Sus scrofa ENAH – ENAH actin regulator

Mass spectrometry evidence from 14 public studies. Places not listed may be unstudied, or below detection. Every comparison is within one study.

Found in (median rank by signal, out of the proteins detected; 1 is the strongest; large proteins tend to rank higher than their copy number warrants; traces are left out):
  lung lower lobe	rank 720 of 3200 (1 study)
  anterior pituitary cells	rank 1200 of 6400 (1 study)
  endometrium	rank 1100 of 5100 (1 study)
  lung upper lobe	rank 830 of 2900 (1 study)
  lung	rank 1100 of 4600 (1 study)
  lung	rank 1100 of 4200 (2 studies, 1100 to 1200)
  pancreatic ductal organoids	rank 1600 of 8300 (1 study)
  stomach fundus	rank 1400 of 2400 (1 study)
  caudate nucleus	rank 2100 of 5100 (1 study)
  cerebral cortex	rank 2100 of 4600 (1 study)
  skeletal muscle	rank 2100 of 3000 (1 study)
  pancreas	rank 3100 of 6500 (2 studies, 2900 to 3300)
  longissimus dorsi muscle	rank 3200 of 5100 (1 study)
  liver	rank 3800 of 5600 (1 study)

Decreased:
  6 months vs 0 months old, small-body Lijiang pigs, in longissimus dorsi muscle of small-body Lijiang pigs: 1.7-fold (n=3)